Izumo4 (Izumo sperm-egg fusion protein 4), Mus musculus

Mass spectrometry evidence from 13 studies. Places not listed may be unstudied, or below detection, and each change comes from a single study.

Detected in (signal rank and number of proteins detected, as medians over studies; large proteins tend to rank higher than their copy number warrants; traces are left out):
sperm  rank 190 of 4200 (3 studies, 120 to 400)
round spermatids  rank 1500 of 6100 (2 studies, 1100 to 2000)
testis  rank 1400 of 4400 (6 studies, 150 to 2100)

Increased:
sorted male germ cells from mouse testis | round spermatids vs late diplotene spermatocytes | 2.5-fold (n=3)
sorted male germ cells from mouse testis | early diplotene vs late pachytene spermatocytes | 10-fold (n=3)

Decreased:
sperm from the cauda epididymis of 8-week-old male mice | Tmem232 knockout vs wild type | 3.2-fold (n=3)
testis of 11-month-old male mice | human aromatase overexpression (AROM+) vs wild type | 2.2-fold (n=3)
testes of adult mice | Mov10l1 conditional knockout vs littermate control | 5.3-fold (n=5)
testis of six-week-old male C57 mice | NHWD870 (4 mg/kg, 3 weeks) vs untreated | 1.4-fold (n=3)